## Alginate regulatory protein AlgP (algP) in Pseudomonas putida [Q88RD8]

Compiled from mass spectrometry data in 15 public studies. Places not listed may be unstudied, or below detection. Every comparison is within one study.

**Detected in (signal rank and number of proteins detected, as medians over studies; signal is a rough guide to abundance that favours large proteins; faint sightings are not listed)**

- cultured cells; no. 380 of 2000 (14 studies, middle half 290 to 470)

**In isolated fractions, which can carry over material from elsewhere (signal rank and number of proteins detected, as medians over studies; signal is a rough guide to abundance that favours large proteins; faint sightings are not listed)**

- cultured cells, membranes; no. 180 of 2400 (1 study)

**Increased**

- fleQ deletion vs parent strain [engineered Pseudomonas putida KT2440 strain 2162 cells]: 1.5× (n=4)
- gacA deletion vs parent strain [engineered Pseudomonas putida KT2440 strain 2162 cells]: 1.9× (n=4)
- CRISPRi PP_0814+PP_0815+PP_1506 vs control strain [Pseudomonas putida KT2440 CRISPRi strains engineered for isoprenol production]: 2.3× (n=3)

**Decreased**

- 2-aminoethylphosphonate as sole phosphorus source vs low phosphate [membrane-enriched fraction of cultured Pseudomonas putida BIRD-1 ΔaepXVW mutant cells]: 2.3× (n=3)
- isoprenol vs no isoprenol [Pseudomonas putida KT2440 strain HGL0638 cultured in M9 glucose medium]: 1.6× (n=3)